== DNA mismatch repair protein Msh2 (Msh2), Mus musculus (entries 1 to 152 of 305) ==

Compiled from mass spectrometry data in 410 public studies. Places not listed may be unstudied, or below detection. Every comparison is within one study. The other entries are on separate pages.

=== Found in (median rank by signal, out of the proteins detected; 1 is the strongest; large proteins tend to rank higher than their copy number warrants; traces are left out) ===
- spermatogonia: no. 140 of 5900 (2 studies, 110 to 170)
- spermatocytes: no. 200 of 7000 (1 study)
- gastruloids: no. 180 of 5000 (1 study)
- cortical GFP-negative cells: no. 200 of 4700 (1 study)
- LLC cells: no. 220 of 5500 (1 study)
- pluripotent stem cells: no. 260 of 7000 (1 study)
- embryonic stem cells: no. 280 of 4900 (26 studies, middle half 180 to 370)
- retinal progenitor cells: no. 290 of 4700 (1 study)
- embryo head: no. 370 of 7400 (1 study)
- MH22a cells: no. 360 of 6300 (1 study)
- CGR8 cells: no. 390 of 6000 (1 study)
- lymph node T cells: no. 440 of 7000 (1 study)
- somites: no. 490 of 7500 (1 study)
- posterior presomitic mesoderm: no. 490 of 7400 (1 study)
- anterior presomitic mesoderm: no. 510 of 7500 (1 study)
- neocortex: no. 420 of 5100 (1 study)
- blood progenitor cells: no. 550 of 8300 (1 study)
- head: no. 480 of 5800 (1 study)
- bone marrow pro/pre-B cells: no. 420 of 4200 (1 study)
- blastocyst: no. 460 of 4300 (4 studies, 310 to 910)
- activated CD4+ T cells: no. 480 of 4600 (2 studies, 440 to 520)
- Th2 cells: no. 640 of 7200 (2 studies, 590 to 700)
- ML-1 cells: no. 650 of 7000 (1 study)
- KPK cells: no. 480 of 3700 (1 study)
- B16 cells: no. 600 of 5600 (1 study)
- fetal liver HSPCs: no. 500 of 3800 (1 study)
- activated splenocytes: no. 580 of 5000 (1 study)
- lung adenocarcinoma cells: no. 630 of 5500 (1 study)
- B16-F10 cells: no. 750 of 7400 (1 study)
- N9 microglia: no. 710 of 6300 (1 study)
- Ba/F3 cells: no. 620 of 4900 (3 studies, 620 to 710)
- γδT17 cells: no. 720 of 6100 (1 study)
- E0771 cells: no. 720 of 6000 (1 study)
- preMegE bone marrow progenitors: no. 670 of 4200 (1 study)
- NSC-34 cells: no. 820 of 6300 (1 study)
- preCFU-E bone marrow progenitors: no. 710 of 4400 (1 study)
- Th17 cells: no. 740 of 4600 (2 studies, 340 to 1100)
- thymus: no. 980 of 7800 (3 studies, 350 to 1100)
- hematopoietic progenitor cells: no. 910 of 6600 (1 study)
- immortalized macrophages: no. 820 of 4900 (1 study)
- pancreatic epithelial cells: no. 870 of 5400 (1 study)
- T-cell blasts: no. 780 of 4100 (1 study)
- activated B cells: no. 1100 of 7800 (2 studies, 1000 to 1100)
- cytotoxic T cells: no. 1000 of 6600 (5 studies, 480 to 1100)
- Hoxb8-FL cells: no. 640 of 2600 (1 study)
- MIN6 cells: no. 930 of 5600 (2 studies, 290 to 1600)
- kidney medullary cells: no. 810 of 4200 (1 study)
- KP-1 cells: no. 750 of 3600 (1 study)
- naive CD4+ T cells: no. 740 of 3500 (4 studies, 380 to 1300)
- spleen B cells: no. 980 of 5900 (2 studies, 890 to 1100)
- spinal cord neural stem cells: no. 940 of 5400 (1 study)
- pre-B cells: no. 700 of 3000 (2 studies, 660 to 740)
- tail tendon: no. 620 of 2300 (1 study)
- oocytes: no. 790 of 3700 (3 studies, 260 to 2300)
- cortical neurons (Mus musculus with West Nile virus): no. 920 of 4800 (1 study)
- MutuDC cells: no. 1100 of 6400 (1 study)
- LM3 cells: no. 1000 of 5800 (1 study)
- iKras PDAC cells: no. 960 of 5100 (1 study)
- neural stem cells: no. 850 of 4000 (3 studies, 510 to 1400)
- BMA3.1A7 cells: no. 1000 of 5500 (1 study)
- CD8+ T cells: no. 1100 of 6500 (15 studies, middle half 930 to 1400)
- T cells: no. 1100 of 6100 (3 studies, 290 to 1100)
- AML cells: no. 1000 of 5600 (1 study)
- spinal cord stem cell cultures: no. 960 of 4900 (1 study)
- embryonic cerebral cortex: no. 1100 of 6200 (2 studies, 920 to 1200)
- CD4+ T cells: no. 1100 of 6600 (8 studies, middle half 930 to 1200)
- lung tumor: no. 990 of 5000 (2 studies, 370 to 1600)
- B cells: no. 1100 of 6000 (3 studies, 470 to 1400)
- embryo: no. 1100 of 5400 (2 studies, 360 to 1700)
- neural progenitor cells: no. 710 of 2400 (3 studies, 290 to 1000)
- mIMCD-3 cells: no. 1100 of 5100 (2 studies, 980 to 1200)
- MEF cells: no. 1200 of 5100 (1 study)
- fibroblasts: no. 1300 of 6400 (2 studies, 760 to 1900)
- naive CD8+ T cells: no. 1200 of 4700 (2 studies, 930 to 1400)
- lineage-negative bone marrow cells: no. 1100 of 4000 (1 study)
- hematopoietic stem cells: no. 660 of 1500 (3 studies, 340 to 1400)
- Hoxb8 progenitor cells: no. 1200 of 4800 (1 study)
- bone marrow: no. 1500 of 7600 (2 studies, 940 to 2000)
- 8-cell embryo: no. 1100 of 3900 (2 studies, 1000 to 1200)
- spleen T cells: no. 1000 of 3300 (1 study)
- neuroblastoma tumor: no. 1600 of 8200 (2 studies, 1400 to 1900)
- RIL-175 cells: no. 790 of 1900 (1 study)
- small intestine epithelium: no. 1200 of 4200 (2 studies, 1100 to 1300)
- pancreatic cancer organoids: no. 1300 of 5100 (1 study)
- Pfa1 embryonic fibroblasts: no. 970 of 2800 (1 study)
- activated T cells: no. 880 of 2300 (1 study)
- IMG microglial cells: no. 1600 of 7700 (2 studies, 1400 to 1800)
- morula: no. 920 of 2400 (4 studies, 740 to 1800)
- leukemia stem cells: no. 1500 of 6100 (2 studies, 1300 to 1600)
- inhibitory forebrain neurons: no. 1200 of 3800 (1 study)
- round spermatids: no. 1500 of 6100 (2 studies, 860 to 2100)
- ovary: no. 1600 of 6900 (2 studies, 1400 to 1800)
- CLU177 cells: no. 1200 of 4100 (1 study)
- Pfa1 cells: no. 1200 of 4100 (1 study)
- NIH-3T3 cells: no. 1300 of 4600 (8 studies, middle half 970 to 1400)
- blood myeloid cells: no. 1500 of 6000 (1 study)
- late 2-cell embryo: no. 1400 of 5200 (2 studies)
- mini-oocytes: no. 1500 of 6000 (1 study)
- spleen: no. 1600 of 6600 (11 studies, middle half 1300 to 2200)
- embryonic fibroblasts: no. 1600 of 6400 (21 studies, middle half 1100 to 2000)
- cortical astrocytes: no. 1600 of 6500 (1 study)
- intestinal organoids: no. 1300 of 4600 (3 studies, 1200 to 1800)
- BV-2 cells: no. 1600 of 6100 (4 studies, 1200 to 2300)
- lung fibroblasts: no. 1700 of 7100 (1 study)
- J774A.1 cells: no. 1500 of 5900 (1 study)
- late 1-cell embryo: no. 1500 of 5200 (2 studies, 1300 to 1600)
- RAW264.7 cells: no. 1400 of 5100 (4 studies, 1000 to 1700)
- bEnd.3 cells: no. 1500 of 5300 (2 studies, 890 to 2100)
- C2C12 cells: no. 1600 of 6100 (2 studies, 1200 to 2000)
- orthotopic ovarian tumor: no. 640 of 930 (1 study)
- LSK hematopoietic stem and progenitor cells: no. 820 of 1500 (1 study)
- podocytes: no. 1800 of 7400 (1 study)
- Hepa 1-6 cells: no. 1700 of 6100 (2 studies, 350 to 3100)
- large intestine: no. 1900 of 7300 (1 study)
- testis: no. 1800 of 6600 (6 studies, 540 to 2800)
- back skin: no. 1300 of 3600 (1 study)
- immortalized bone marrow-derived macrophages: no. 1600 of 5100 (3 studies, 980 to 2100)
- cortical cultures (Mus musculus with Human alphaherpesvirus 1): no. 1400 of 4100 (1 study)
- small cell lung cancer cells: no. 1700 of 5700 (1 study)
- MII oocytes: no. 1600 of 5200 (2 studies, 1500 to 1800)
- colon epithelial cells: no. 1800 of 5800 (4 studies, 1000 to 3100)
- induced regulatory T cells: no. 1400 of 3800 (1 study)
- GT1-7 cells: no. 1400 of 3700 (1 study)
- bone marrow-derived macrophages: no. 1900 of 6100 (7 studies, 690 to 3800)
- muscle satellite cells: no. 1300 of 2700 (1 study)
- spinal cord macrophages: no. 2200 of 8400 (1 study)
- small intestine: no. 1900 of 6000 (2 studies, 1400 to 2400)
- primary myoblasts: no. 1900 of 6000 (1 study)
- cardiac outflow tract: no. 2000 of 6200 (1 study)
- femur: no. 2000 of 6200 (1 study)
- intestinal epithelial cells: no. 2200 of 7300 (1 study)
- skin fibroblasts: no. 1900 of 5400 (1 study)
- bone marrow monocytes: no. 1700 of 4100 (1 study)
- calvaria: no. 1800 of 4600 (1 study)
- Hoxb8-derived neutrophils: no. 1600 of 3900 (1 study)
- forearm bone: no. 2100 of 6400 (1 study)
- 2-cell embryo: no. 1000 of 1500 (1 study)
- cortical thymic epithelial cells: no. 1400 of 2900 (1 study)
- bone marrow inflammatory monocytes: no. 2200 of 6700 (1 study)
- pelvis: no. 2100 of 6100 (1 study)
- natural killer cells: no. 1800 of 4600 (2 studies)
- neural retina: no. 2100 of 6200 (2 studies, 1800 to 2500)
- NCU10K cells: no. 1600 of 3600 (1 study)
- MPC3 cells: no. 1400 of 2500 (1 study)
- full-grown oocytes: no. 1800 of 4200 (1 study)
- forebrain: no. 2400 of 7600 (1 study)
- hepatoma cells: no. 2600 of 8600 (1 study)
- lens: no. 1600 of 3200 (1 study)
- cortical cultures: no. 1800 of 4200 (1 study)
- lung tumor-derived cells: no. 1200 of 1800 (1 study)
- primary neurons: no. 2700 of 9200 (1 study)
- glomeruli: no. 2900 of 9700 (1 study)